## Proteome of extracellular vesicles released by human pulmonary microvascular endothelial cells (rows 1–439 of 2635)

Human pulmonary microvascular endothelial cells line the capillaries of the alveoli, the air sacs where gas exchange takes place. These cells were grown in culture, and the extracellular vesicles they released into the medium were isolated and analysed. The study asked which endothelial-derived factors help alveolar epithelial progenitor cells regrow, a repair process thought to fail in chronic obstructive pulmonary disease.

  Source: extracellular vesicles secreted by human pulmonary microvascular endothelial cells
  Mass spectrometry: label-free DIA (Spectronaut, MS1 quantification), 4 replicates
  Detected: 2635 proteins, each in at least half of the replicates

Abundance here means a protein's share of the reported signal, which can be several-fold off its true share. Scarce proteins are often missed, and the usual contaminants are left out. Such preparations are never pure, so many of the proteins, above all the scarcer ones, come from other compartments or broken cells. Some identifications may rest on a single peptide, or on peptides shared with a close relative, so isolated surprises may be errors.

1. EDIL3 – EGF-like repeat and discoidin I-like domain-containing protein 3 — 47000 ppm
2. H2BC11/H2BC17/H2BC3/… – Histone H2B type 1-J — 37000 ppm
3. H3C15 – Histone H3.2 — 36000 ppm
4. H4C1 – Histone H4 — 33000 ppm
5. H2AC21 – Histone H2A type 2-B — 27000 ppm
6. AGRN – Agrin — 16000 ppm
7. VCAN – Versican core protein — 15000 ppm
8. LAMB1 – Laminin subunit beta-1 — 14000 ppm
9. THBS1 – Thrombospondin-1 — 14000 ppm
10. CCN1 – CCN family member 1 — 13000 ppm
11. CD9 – CD9 antigen — 12000 ppm
12. HSP90AB1 – Heat shock protein HSP 90-beta — 12000 ppm
13. PKM – Pyruvate kinase PKM — 11000 ppm
14. RPS27A – Ubiquitin-ribosomal protein eS31 fusion protein — 11000 ppm
15. COL18A1 – Collagen alpha-1(XVIII) chain — 11000 ppm
16. CD81 – CD81 antigen — 10000 ppm
17. TUBA1B – Tubulin alpha-1B chain — 9900 ppm
18. PTX3 – Pentraxin-related protein PTX3 — 9300 ppm
19. FN1 – Fibronectin — 8800 ppm
20. ACTG1 – Actin, cytoplasmic 2 — 8000 ppm
21. LAMC1 – Laminin subunit gamma-1 — 6700 ppm
22. DPYSL2 – Dihydropyrimidinase-related protein 2 — 6600 ppm
23. H2AZ1/H2AZ2 – Histone H2A.Z — 6500 ppm
24. HSPG2 – Basement membrane-specific heparan sulfate proteoglycan core protein — 6100 ppm
25. APP – Amyloid-beta precursor protein — 6100 ppm
26. LGALS3BP – Galectin-3-binding protein — 6000 ppm
27. HAPLN1 – Hyaluronan and proteoglycan link protein 1 — 6000 ppm
28. NID1 – Nidogen-1 — 5700 ppm
29. LAMA5 – Laminin subunit alpha-5 — 5600 ppm
30. GAPDH – Glyceraldehyde-3-phosphate dehydrogenase — 5500 ppm
31. ANXA5 – Annexin A5 — 5400 ppm
32. MYH9 – Myosin-9 — 5300 ppm
33. LAMA4 – Laminin subunit alpha-4 — 5000 ppm
34. LOXL2 – Lysyl oxidase homolog 2 — 4900 ppm
35. HSP90AA1 – Heat shock protein HSP 90-alpha — 4600 ppm
36. ANXA2 – Annexin A2 — 4400 ppm
37. C3 – Complement C3 — 3900 ppm
38. HSPA8 – Heat shock cognate 71 kDa protein — 3800 ppm
39. ANXA1 – Annexin A1 — 3700 ppm
40. SLIT2 – Slit homolog 2 protein — 3300 ppm
41. RAN – GTP-binding nuclear protein Ran — 3300 ppm
42. CD63 – CD63 antigen — 3200 ppm
43. TXN – Thioredoxin — 3200 ppm
44. H2AC4/H2AC11/H2AC7/… – Histone H2A type 1-B/E — 3100 ppm
45. TUBB4B – Tubulin beta-4B chain — 3100 ppm
46. PDCD6IP – Programmed cell death 6-interacting protein — 3100 ppm
47. RAC2 – Ras-related C3 botulinum toxin substrate 2 — 3000 ppm
48. PTGFRN – Prostaglandin F2 receptor negative regulator — 2900 ppm
49. ITGA3 – Integrin alpha-3 — 2900 ppm
50. RAB5A – Ras-related protein Rab-5A — 2800 ppm
51. ARF3/ARF1 – ADP-ribosylation factor 3 — 2800 ppm
52. ENO1 – Alpha-enolase — 2800 ppm
53. SDCBP – Syntenin-1 — 2700 ppm
54. ACTA1 – Actin, alpha skeletal muscle — 2700 ppm
55. OMG – Oligodendrocyte-myelin glycoprotein — 2600 ppm
56. EFEMP1 – EGF-containing fibulin-like extracellular matrix protein 1 — 2600 ppm
57. ITGB1 – Integrin beta-1 — 2600 ppm
58. PGK1 – Phosphoglycerate kinase 1 — 2600 ppm
59. TNR – Tenascin-R — 2600 ppm
60. CAV1 – Caveolin-1 — 2500 ppm
61. HAPLN2 – Hyaluronan and proteoglycan link protein 2 — 2400 ppm
62. BROX – BRO1 domain-containing protein BROX — 2400 ppm
63. H2BC12/H2BC12L/H2BC5/… – Histone H2B type 1-K — 2400 ppm
64. IST1 – IST1 homolog — 2300 ppm
65. HLA-A – HLA class I histocompatibility antigen, A alpha chain — 2300 ppm
66. TUBB2A – Tubulin beta-2A chain — 2300 ppm
67. PXDN – Peroxidasin homolog — 2300 ppm
68. PPIA – Peptidyl-prolyl cis-trans isomerase A — 2300 ppm
69. EEF1A1/EEF1A1P5 – Elongation factor 1-alpha 1 — 2300 ppm
70. CD151 – CD151 antigen — 2200 ppm
71. GNB2 – Guanine nucleotide-binding protein G(I)/G(S)/G(T) subunit beta-2 — 2200 ppm
72. LDHA – L-lactate dehydrogenase A chain — 2100 ppm
73. PYGM – Glycogen phosphorylase, muscle form — 2100 ppm
74. NAT2 – Arylamine N-acetyltransferase 2 — 2100 ppm
75. CTSB – Cathepsin B — 2100 ppm
76. LRRCC1 – Leucine-rich repeat and coiled-coil domain-containing protein 1 — 2100 ppm, seen in 3 of 4
77. RAP1A – Ras-related protein Rap-1A — 2000 ppm
78. ABI3BP – Target of Nesh-SH3 — 2000 ppm
79. PFN1 – Profilin-1 — 2000 ppm
80. RAB3A – Ras-related protein Rab-3A — 1900 ppm
81. PLP1 – Myelin proteolipid protein — 1900 ppm
82. UBAC2 – Ubiquitin-associated domain-containing protein 2 — 1800 ppm
83. VIM – Vimentin — 1700 ppm
84. MFGE8 – Lactadherin — 1700 ppm
85. PRKDC – DNA-dependent protein kinase catalytic subunit — 1700 ppm
86. MVP – Major vault protein — 1700 ppm
87. COL1A1 – Collagen alpha-1(I) chain — 1600 ppm
88. LAMA3 – Laminin subunit alpha-3 — 1600 ppm
89. TUBB3 – Tubulin beta-3 chain — 1600 ppm
90. ATP1A1 – Sodium/potassium-transporting ATPase subunit alpha-1 — 1600 ppm
91. NRAS – GTPase NRas — 1500 ppm
92. CNP – 2',3'-cyclic-nucleotide 3'-phosphodiesterase — 1500 ppm
93. EVA1A – Protein eva-1 homolog A — 1500 ppm
94. LGALS1 – Galectin-1 — 1500 ppm
95. QSOX1 – Sulfhydryl oxidase 1 — 1500 ppm
96. RDX – Radixin — 1500 ppm
97. ALDOC – Fructose-bisphosphate aldolase C — 1500 ppm
98. CA3 – Carbonic anhydrase 3 — 1400 ppm
99. CLTC – Clathrin heavy chain 1 — 1400 ppm
100. SRGN – Serglycin — 1400 ppm
101. NCAM1 – Neural cell adhesion molecule 1 — 1400 ppm
102. XRCC6 – X-ray repair cross-complementing protein 6 — 1400 ppm
103. RAB1B – Ras-related protein Rab-1B — 1400 ppm
104. CLSTN1 – Calsyntenin-1 — 1400 ppm
105. PMP2 – Myelin P2 protein — 1400 ppm
106. PLSCR1 – Phospholipid scramblase 1 — 1400 ppm
107. HSPA1A/HSPA1B – Heat shock 70 kDa protein 1A — 1400 ppm
108. FLNA – Filamin-A — 1300 ppm
109. LDHB – L-lactate dehydrogenase B chain — 1300 ppm
110. CRMP1 – Dihydropyrimidinase-related protein 1 — 1300 ppm
111. IFITM3 – Interferon-induced transmembrane protein 3 — 1300 ppm
112. COL12A1 – Collagen alpha-1(XII) chain — 1300 ppm
113. ALDOA – Fructose-bisphosphate aldolase A — 1300 ppm
114. YWHAE – 14-3-3 protein epsilon — 1300 ppm
115. CXADR – Coxsackievirus and adenovirus receptor — 1300 ppm
116. VCP – Transitional endoplasmic reticulum ATPase — 1300 ppm
117. COL3A1 – Collagen alpha-1(III) chain — 1300 ppm
118. THBS2 – Thrombospondin-2 — 1300 ppm
119. MSN – Moesin — 1300 ppm
120. ANXA11 – Annexin A11 — 1200 ppm
121. ARF5 – ADP-ribosylation factor 5 — 1200 ppm
122. POTEJ – POTE ankyrin domain family member J — 1200 ppm
123. AP2S1 – AP-2 complex subunit sigma — 1200 ppm
124. GLUD1 – Glutamate dehydrogenase 1, mitochondrial — 1200 ppm
125. CFL1 – Cofilin-1 — 1200 ppm
126. SRI – Sorcin — 1200 ppm
127. YWHAZ – 14-3-3 protein zeta/delta — 1200 ppm
128. TPI1 – Triosephosphate isomerase — 1200 ppm
129. ARGLU1 – Arginine and glutamate-rich protein 1 — 1200 ppm
130. ATP1A3 – Sodium/potassium-transporting ATPase subunit alpha-3 — 1200 ppm, seen in 3 of 4
131. RPL10A – Large ribosomal subunit protein uL1 — 1200 ppm
132. TUBB – Tubulin beta chain — 1200 ppm
133. EEF2 – Elongation factor 2 — 1200 ppm
134. APLP2 – Amyloid beta precursor like protein 2 — 1200 ppm
135. PTPRZ1 – Receptor-type tyrosine-protein phosphatase zeta — 1100 ppm
136. RAB7A – Ras-related protein Rab-7a — 1100 ppm
137. CNTN1 – Contactin-1 — 1100 ppm
138. PLSCR3 – Phospholipid scramblase 3 — 1100 ppm
139. UBE2V1 – Ubiquitin-conjugating enzyme E2 variant 1 — 1100 ppm
140. SDC4 – Syndecan-4 — 1100 ppm
141. AHCY – Adenosylhomocysteinase — 1100 ppm
142. AHNAK2 – Protein AHNAK2 — 1100 ppm, seen in 3 of 4
143. STOM – Stomatin — 1100 ppm
144. PDCD6 – Programmed cell death protein 6 — 1000 ppm
145. GNB1 – Guanine nucleotide-binding protein G(I)/G(S)/G(T) subunit beta-1 — 1000 ppm
146. GFAP – Glial fibrillary acidic protein — 1000 ppm
147. HTRA1 – Serine protease HTRA1 — 1000 ppm
148. FABP4 – Fatty acid-binding protein, adipocyte — 1000 ppm
149. ATP6V1E1 – V-type proton ATPase subunit E 1 — 980 ppm
150. TSPAN4 – Tetraspanin-4 — 950 ppm
151. RTN3 – Reticulon-3 — 950 ppm
152. ATP1B1 – Sodium/potassium-transporting ATPase subunit beta-1 — 940 ppm
153. RAP2B – Ras-related protein Rap-2b — 940 ppm
154. NEFL – Neurofilament light polypeptide — 930 ppm
155. VAMP2 – Vesicle-associated membrane protein 2 — 930 ppm
156. SLC2A1 – Solute carrier family 2, facilitated glucose transporter member 1 — 930 ppm
157. TNC – Tenascin — 910 ppm
158. SLC1A4 – Neutral amino acid transporter A — 910 ppm
159. GPM6A – Neuronal membrane glycoprotein M6-a — 900 ppm
160. ANXA6 – Annexin A6 — 900 ppm
161. ADH5 – Alcohol dehydrogenase class-3 — 880 ppm
162. RPS3 – Small ribosomal subunit protein uS3 — 880 ppm
163. TSPAN14 – Tetraspanin-14 — 870 ppm
164. SLK – STE20-like serine/threonine-protein kinase — 870 ppm, seen in 3 of 4
165. COL1A2 – Collagen alpha-2(I) chain — 860 ppm
166. GLUL – Glutamine synthetase — 860 ppm
167. CLU – Clusterin — 860 ppm
168. HLA-B – HLA class I histocompatibility antigen, B alpha chain — 850 ppm
169. RACK1 – Small ribosomal subunit protein RACK1 — 840 ppm
170. TPM3 – Tropomyosin alpha-3 chain — 830 ppm
171. AP2B1 – AP-2 complex subunit beta — 820 ppm
172. CCT3 – T-complex protein 1 subunit gamma — 820 ppm
173. RAB6A – Ras-related protein Rab-6A — 820 ppm
174. TGFBI – Transforming growth factor-beta-induced protein ig-h3 — 810 ppm
175. CCT8 – T-complex protein 1 subunit theta — 800 ppm
176. CCDC146 – Coiled-coil domain-containing protein 146 — 800 ppm
177. GSTM5 – Glutathione S-transferase Mu 5 — 800 ppm
178. TIMP1 – Metalloproteinase inhibitor 1 — 790 ppm
179. TUBB2B – Tubulin beta-2B chain — 790 ppm
180. ANXA3 – Annexin A3 — 780 ppm
181. UBTD1 – Ubiquitin domain-containing protein 1 — 780 ppm, seen in 3 of 4
182. CLIC1 – Chloride intracellular channel protein 1 — 780 ppm
183. HGF – Hepatocyte growth factor — 780 ppm
184. PLOD1 – Procollagen-lysine,2-oxoglutarate 5-dioxygenase 1 — 770 ppm
185. RAB11B – Ras-related protein Rab-11B — 770 ppm
186. CCBE1 – Collagen and calcium-binding EGF domain-containing protein 1 — 750 ppm
187. ITGAV – Integrin alpha-V — 750 ppm
188. CCT2 – T-complex protein 1 subunit beta — 750 ppm
189. MBP – Myelin basic protein — 750 ppm
190. CD47 – Leukocyte surface antigen CD47 — 740 ppm
191. CDC42 – Cell division control protein 42 homolog — 730 ppm
192. SSBP1 – Single-stranded DNA-binding protein, mitochondrial — 730 ppm
193. PSMA7 – Proteasome subunit alpha type-7 — 720 ppm
194. SPTBN1 – Spectrin beta chain, non-erythrocytic 1 — 720 ppm
195. ARPC4 – Actin-related protein 2/3 complex subunit 4 — 710 ppm
196. RPL27A – Large ribosomal subunit protein uL15 — 700 ppm
197. SH3GL1 – Endophilin-A2 — 700 ppm
198. SYNGR3 – Synaptogyrin-3 — 690 ppm
199. RPS20 – Small ribosomal subunit protein uS10 — 690 ppm
200. PRDX6 – Peroxiredoxin-6 — 690 ppm
201. RRAS – Ras-related protein R-Ras — 690 ppm
202. ATP1B3 – Sodium/potassium-transporting ATPase subunit beta-3 — 690 ppm
203. S100A6 – Protein S100-A6 — 690 ppm
204. ARRDC1 – Arrestin domain-containing protein 1 — 680 ppm
205. GSN – Gelsolin — 680 ppm
206. NT5E – 5'-nucleotidase — 680 ppm
207. UCHL1 – Ubiquitin carboxyl-terminal hydrolase isozyme L1 — 670 ppm
208. CHMP1B – Charged multivesicular body protein 1b — 670 ppm
209. NPEPPS – Puromycin-sensitive aminopeptidase — 670 ppm
210. GNAI2 – Guanine nucleotide-binding protein G(i) subunit alpha-2 — 670 ppm
211. CAP1 – Adenylyl cyclase-associated protein 1 — 660 ppm
212. APOE – Apolipoprotein E — 660 ppm
213. SPTAN1 – Spectrin alpha chain, non-erythrocytic 1 — 650 ppm
214. TINAGL1 – Tubulointerstitial nephritis antigen-like — 650 ppm
215. VPS4B – Vacuolar protein sorting-associated protein 4B — 650 ppm
216. NECTIN2 – Nectin-2 — 650 ppm
217. SRP72 – Signal recognition particle subunit SRP72 — 640 ppm, seen in 3 of 4
218. GDI2 – Rab GDP dissociation inhibitor beta — 640 ppm
219. TMBIM1 – Protein lifeguard 3 — 640 ppm
220. MX1 – Interferon-induced GTP-binding protein Mx1 — 640 ppm
221. SLC44A2 – Choline transporter-like protein 2 — 630 ppm
222. NRP1 – Neuropilin-1 — 630 ppm
223. TTYH3 – Protein tweety homolog 3 — 630 ppm
224. CD109 – CD109 antigen — 630 ppm
225. PYGB – Glycogen phosphorylase, brain form — 630 ppm
226. PSMA1 – Proteasome subunit alpha type-1 — 620 ppm
227. RPSA – Small ribosomal subunit protein uS2 — 620 ppm
228. TK2 – Thymidine kinase 2, mitochondrial — 610 ppm
229. NID2 – Nidogen-2 — 610 ppm
230. CS – Citrate synthase, mitochondrial — 610 ppm
231. SYP – Synaptophysin — 600 ppm
232. PRDX1 – Peroxiredoxin-1 — 600 ppm
233. NME2 – Nucleoside diphosphate kinase B — 600 ppm
234. A1BG – Alpha-1B-glycoprotein — 600 ppm, seen in 3 of 4
235. MIF – Macrophage migration inhibitory factor — 600 ppm
236. RHOA – Transforming protein RhoA — 600 ppm
237. XRCC5 – X-ray repair cross-complementing protein 5 — 600 ppm
238. ACTR1A – Alpha-centractin — 590 ppm
239. SYNGR1 – Synaptogyrin-1 — 590 ppm
240. ENO3 – Beta-enolase — 590 ppm
241. MAL2 – Protein MAL2 — 590 ppm
242. CHMP2A – Charged multivesicular body protein 2a — 590 ppm
243. MACROH2A1 – Core histone macro-H2A.1 — 590 ppm
244. TSG101 – Tumor susceptibility gene 101 protein — 580 ppm
245. RPS9 – Small ribosomal subunit protein uS4 — 580 ppm
246. C1S – Complement C1s subcomponent — 580 ppm
247. FLOT2 – Flotillin-2 — 580 ppm
248. TSPAN6 – Tetraspanin-6 — 580 ppm
249. EPB41L3 – Band 4.1-like protein 3 — 580 ppm
250. RPS16 – Small ribosomal subunit protein uS9 — 580 ppm
251. TUBA4A – Tubulin alpha-4A chain — 580 ppm
252. CSE1L – Exportin-2 — 570 ppm
253. LAP3 – Cytosol aminopeptidase — 570 ppm
254. TKT – Transketolase — 570 ppm
255. SET – Protein SET — 570 ppm
256. SERPINE2 – Glia-derived nexin — 570 ppm
257. FLNC – Filamin-C — 570 ppm
258. ARPC2 – Actin-related protein 2/3 complex subunit 2 — 570 ppm
259. YWHAB – 14-3-3 protein beta/alpha — 570 ppm
260. SERINC1 – Serine incorporator 1 — 560 ppm
261. MYL12B/MYL12A – Myosin regulatory light chain 12B — 560 ppm
262. IDH1 – Isocitrate dehydrogenase [NADP] cytoplasmic — 560 ppm
263. PSMA5 – Proteasome subunit alpha type-5 — 550 ppm
264. VPS35 – Vacuolar protein sorting-associated protein 35 — 550 ppm
265. KPNB1 – Importin subunit beta-1 — 550 ppm
266. RPL15 – Large ribosomal subunit protein eL15 — 550 ppm
267. YWHAQ – 14-3-3 protein theta — 550 ppm
268. CCN2 – CCN family member 2 — 550 ppm
269. FBN1 – Fibrillin-1 — 540 ppm
270. ATP6V0D1 – V-type proton ATPase subunit d 1 — 540 ppm
271. CCT7 – T-complex protein 1 subunit eta — 540 ppm
272. ACTN1 – Alpha-actinin-1 — 530 ppm
273. AFM – Afamin — 530 ppm, seen in 2 of 4
274. CKB – Creatine kinase B-type — 530 ppm
275. CDCP1 – CUB domain-containing protein 1 — 530 ppm
276. RPL14 – Large ribosomal subunit protein eL14 — 530 ppm
277. STXBP1 – Syntaxin-binding protein 1 — 520 ppm
278. VTA1 – Vacuolar protein sorting-associated protein VTA1 homolog — 520 ppm
279. VCL – Vinculin — 520 ppm
280. ADAM10 – Disintegrin and metalloproteinase domain-containing protein 10 — 520 ppm
281. TUBA3C/TUBA3D – Tubulin alpha-3C chain — 520 ppm
282. GNAO1 – Guanine nucleotide-binding protein G(o) subunit alpha — 520 ppm
283. XPO1 – Exportin-1 — 510 ppm
284. PCSK9 – Proprotein convertase subtilisin/kexin type 9 — 510 ppm
285. LGALS3 – Galectin-3 — 500 ppm
286. PSG4 – Pregnancy-specific beta-1-glycoprotein 4 — 500 ppm
287. ACAN – Aggrecan core protein — 500 ppm
288. WDR1 – WD repeat-containing protein 1 — 500 ppm
289. GGH – Gamma-glutamyl hydrolase — 490 ppm
290. ENO2 – Gamma-enolase — 490 ppm
291. CCT6A – T-complex protein 1 subunit zeta — 490 ppm
292. ANXA7 – Annexin A7 — 490 ppm
293. TFRC – Transferrin receptor protein 1 — 490 ppm
294. RPL35A – Large ribosomal subunit protein eL33 — 490 ppm
295. IGSF8 – Immunoglobulin superfamily member 8 — 490 ppm
296. ITGA6 – Integrin alpha-6 — 490 ppm
297. CCT5 – T-complex protein 1 subunit epsilon — 490 ppm
298. PGD – 6-phosphogluconate dehydrogenase, decarboxylating — 480 ppm
299. LANCL1 – Glutathione S-transferase LANCL1 — 480 ppm
300. EEF1G – Elongation factor 1-gamma — 480 ppm
301. CRTAP – Cartilage-associated protein — 480 ppm, seen in 3 of 4
302. PCNA – Proliferating cell nuclear antigen — 480 ppm
303. YWHAH – 14-3-3 protein eta — 480 ppm
304. NTN4 – Netrin-4 — 480 ppm
305. RPS2 – Small ribosomal subunit protein uS5 — 480 ppm
306. GNG12 – Guanine nucleotide-binding protein G(I)/G(S)/G(O) subunit gamma-12 — 480 ppm
307. ACTN4 – Alpha-actinin-4 — 480 ppm
308. ALDH2 – Aldehyde dehydrogenase, mitochondrial — 470 ppm
309. PRSS23 – Serine protease 23 — 470 ppm
310. PRMT1 – Protein arginine N-methyltransferase 1 — 470 ppm
311. TCP1 – T-complex protein 1 subunit alpha — 470 ppm
312. PFKM – ATP-dependent 6-phosphofructokinase, muscle type — 470 ppm
313. CAPZB – F-actin-capping protein subunit beta — 470 ppm
314. ITGA5 – Integrin alpha-5 — 470 ppm
315. CRYZ – Quinone oxidoreductase — 470 ppm
316. APMAP – Adipocyte plasma membrane-associated protein — 460 ppm
317. TLN1 – Talin-1 — 460 ppm
318. PCBP1 – Poly(rC)-binding protein 1 — 460 ppm
319. C4A – Complement C4-A — 460 ppm
320. ATP6V1A – V-type proton ATPase catalytic subunit A — 460 ppm
321. SPARC – SPARC — 460 ppm
322. CHMP4B – Charged multivesicular body protein 4b — 460 ppm
323. UBE2N – Ubiquitin-conjugating enzyme E2 N — 450 ppm
324. AP2A1 – AP-2 complex subunit alpha-1 — 450 ppm
325. DDX6 – Probable ATP-dependent RNA helicase DDX6 — 450 ppm
326. DNM2 – Dynamin-2 — 450 ppm
327. CCT4 – T-complex protein 1 subunit delta — 450 ppm
328. RTN4 – Reticulon-4 — 450 ppm
329. NPM1 – Nucleophosmin — 450 ppm
330. ATP6V0A1 – V-type proton ATPase 116 kDa subunit a 1 — 450 ppm
331. DLAT – Dihydrolipoyllysine-residue acetyltransferase component of pyruvate dehydrogenase complex, mitochondrial — 440 ppm
332. SVEP1 – Sushi, von Willebrand factor type A, EGF and pentraxin domain-containing protein 1 — 440 ppm
333. FABP5 – Fatty acid-binding protein 5 — 440 ppm
334. NEFM – Neurofilament medium polypeptide — 440 ppm
335. PRDX5 – Peroxiredoxin-5, mitochondrial — 430 ppm
336. DYNC1H1 – Cytoplasmic dynein 1 heavy chain 1 — 430 ppm
337. EIF4A1 – Eukaryotic initiation factor 4A-I — 430 ppm
338. SERINC3 – Serine incorporator 3 — 430 ppm
339. NUMA1 – Nuclear mitotic apparatus protein 1 — 430 ppm
340. HSPA4 – Heat shock 70 kDa protein 4 — 420 ppm
341. ACLY – ATP-citrate synthase — 420 ppm
342. MME – Neprilysin — 420 ppm
343. BCHE – Cholinesterase — 420 ppm
344. FUCA2 – Plasma alpha-L-fucosidase — 420 ppm
345. NCL – Nucleolin — 420 ppm
346. ALCAM – CD166 antigen — 420 ppm
347. AGTRAP – Type-1 angiotensin II receptor-associated protein — 420 ppm
348. RPLP0 – Large ribosomal subunit protein uL10 — 420 ppm
349. MYL6 – Myosin light polypeptide 6 — 420 ppm
350. FLNB – Filamin-B — 410 ppm
351. PSMD13 – 26S proteasome non-ATPase regulatory subunit 13 — 410 ppm
352. C1R – Complement C1r subcomponent — 410 ppm
353. STMN1 – Stathmin — 410 ppm
354. ITGA2 – Integrin alpha-2 — 410 ppm
355. FSCN1 – Fascin — 410 ppm
356. CPNE1 – Copine-1 — 410 ppm
357. PSMA4 – Proteasome subunit alpha type-4 — 410 ppm
358. ATP5F1B – ATP synthase F(1) complex subunit beta, mitochondrial — 400 ppm
359. ST13 – Hsc70-interacting protein — 400 ppm
360. FTO – Alpha-ketoglutarate-dependent dioxygenase FTO — 400 ppm, seen in 3 of 4
361. RPS18 – Small ribosomal subunit protein uS13 — 400 ppm
362. MAP2K1 – Dual specificity mitogen-activated protein kinase kinase 1 — 400 ppm
363. MMP14 – Matrix metalloproteinase-14 — 400 ppm
364. CACNA2D1 – Voltage-dependent calcium channel subunit alpha-2/delta-1 — 400 ppm
365. IQGAP1 – Ras GTPase-activating-like protein IQGAP1 — 390 ppm
366. RPS27L – Ribosomal protein eS27-like — 390 ppm
367. PPP2R1A – Serine/threonine-protein phosphatase 2A 65 kDa regulatory subunit A alpha isoform — 390 ppm
368. PHGDH – D-3-phosphoglycerate dehydrogenase — 390 ppm
369. PURA – Transcriptional activator protein Pur-alpha — 380 ppm
370. TOP1 – DNA topoisomerase 1 — 380 ppm
371. HPRT1 – Hypoxanthine-guanine phosphoribosyltransferase — 380 ppm
372. RAB10 – Ras-related protein Rab-10 — 380 ppm
373. DDX39A – ATP-dependent RNA helicase DDX39A — 380 ppm
374. RPL18 – Large ribosomal subunit protein eL18 — 380 ppm
375. DDX17 – Probable ATP-dependent RNA helicase DDX17 — 380 ppm
376. LUM – Lumican — 380 ppm
377. ATRN – Attractin — 380 ppm
378. MARCKS – Myristoylated alanine-rich C-kinase substrate — 380 ppm
379. AP2M1 – AP-2 complex subunit mu — 380 ppm
380. GNAI3 – Guanine nucleotide-binding protein G(i) subunit alpha-3 — 380 ppm
381. SERPINE1 – Plasminogen activator inhibitor 1 — 370 ppm
382. COL6A1 – Collagen alpha-1(VI) chain — 370 ppm
383. PARK7 – Parkinson disease protein 7 — 370 ppm
384. ADAM9 – Disintegrin and metalloproteinase domain-containing protein 9 — 370 ppm
385. SYT1 – Synaptotagmin-1 — 370 ppm
386. MMP2 – 72 kDa type IV collagenase — 370 ppm
387. EHD3 – EH domain-containing protein 3 — 370 ppm
388. ATP6AP2 – Renin receptor — 370 ppm
389. EIF3L – Eukaryotic translation initiation factor 3 subunit L — 370 ppm
390. LAMB2 – Laminin subunit beta-2 — 370 ppm
391. MDH2 – Malate dehydrogenase, mitochondrial — 360 ppm
392. EIF4A2 – Eukaryotic initiation factor 4A-II — 360 ppm
393. MAP1B – Microtubule-associated protein 1B — 360 ppm
394. EEA1 – Early endosome antigen 1 — 360 ppm
395. RAP1B – Ras-related protein Rap-1b — 360 ppm
396. PSME1 – Proteasome activator complex subunit 1 — 360 ppm
397. ACTR3 – Actin-related protein 3 — 360 ppm
398. GOT2 – Aspartate aminotransferase, mitochondrial — 360 ppm
399. MCTS1 – Malignant T-cell-amplified sequence 1 — 360 ppm
400. PSMA2 – Proteasome subunit alpha type-2 — 350 ppm
401. SLC16A3 – Monocarboxylate transporter 4 — 350 ppm
402. PGM2L1 – Glucose 1,6-bisphosphate synthase — 350 ppm
403. RPS3A – Small ribosomal subunit protein eS1 — 350 ppm
404. PDHA1 – Pyruvate dehydrogenase E1 component subunit alpha, somatic form, mitochondrial — 350 ppm
405. PDGFRL – Platelet-derived growth factor receptor-like protein — 350 ppm
406. DIP2B – Disco-interacting protein 2 homolog B — 340 ppm
407. LAMP2 – Lysosome-associated membrane glycoprotein 2 — 340 ppm
408. CAND1 – Cullin-associated NEDD8-dissociated protein 1 — 340 ppm
409. GBA1 – Lysosomal acid glucosylceramidase — 340 ppm
410. HSP90B1 – Endoplasmin — 340 ppm
411. SAR1A – Small COPII coat GTPase SAR1A — 340 ppm
412. NAMPT – Nicotinamide phosphoribosyltransferase — 340 ppm
413. TRAP1 – Heat shock protein 75 kDa, mitochondrial — 340 ppm
414. H3-7 – Histone H3-7 — 340 ppm, seen in 3 of 4
415. EPHA2 – Ephrin type-A receptor 2 — 340 ppm
416. TUT7 – Terminal uridylyltransferase 7 — 330 ppm
417. PFKP – ATP-dependent 6-phosphofructokinase, platelet type — 330 ppm
418. TGM2 – Protein-glutamine gamma-glutamyltransferase 2 — 330 ppm
419. EHD2 – EH domain-containing protein 2 — 330 ppm
420. DARS1 – Aspartate--tRNA ligase, cytoplasmic — 330 ppm
421. SRPX2 – Sushi repeat-containing protein SRPX2 — 330 ppm
422. DNAJA1 – DnaJ homolog subfamily A member 1 — 330 ppm
423. PAFAH1B1 – Platelet-activating factor acetylhydrolase IB subunit beta — 330 ppm
424. DPYSL3 – Dihydropyrimidinase-related protein 3 — 330 ppm
425. PSAP – Prosaposin — 330 ppm
426. SLC44A1 – Choline transporter-like protein 1 — 330 ppm
427. TARS1 – Threonine--tRNA ligase 1, cytoplasmic — 330 ppm
428. SEMA3C – Semaphorin-3C — 330 ppm
429. GNB4 – Guanine nucleotide-binding protein subunit beta-4 — 320 ppm
430. RBBP4 – Histone-binding protein RBBP4 — 320 ppm
431. SNAP23 – Synaptosomal-associated protein 23 — 320 ppm
432. PSMA3 – Proteasome subunit alpha type-3 — 320 ppm
433. MTHFD1 – C-1-tetrahydrofolate synthase, cytoplasmic — 320 ppm
434. IGF2R – Cation-independent mannose-6-phosphate receptor — 320 ppm
435. PPP3CB – Serine/threonine-protein phosphatase 2B catalytic subunit beta isoform — 320 ppm
436. TAGLN2 – Transgelin-2 — 320 ppm
437. PTGES3 – Prostaglandin E synthase 3 — 320 ppm
438. RPL5 – Large ribosomal subunit protein uL18 — 320 ppm
439. SLC30A3 – Probable proton-coupled zinc antiporter SLC30A3 — 310 ppm, seen in 3 of 4

The tetraspanins CD9, CD81 and CD63, together with PDCD6IP (ALIX) and flotillin-1, are classic vesicle markers and support the identity of this material. Basement membrane components rank high, including laminins, agrin, perlecan (HSPG2), nidogen-1 and collagen XVIII, alongside core histones. This suggests that extracellular matrix and nucleosome material were co-isolated with the vesicles or bound to their surface.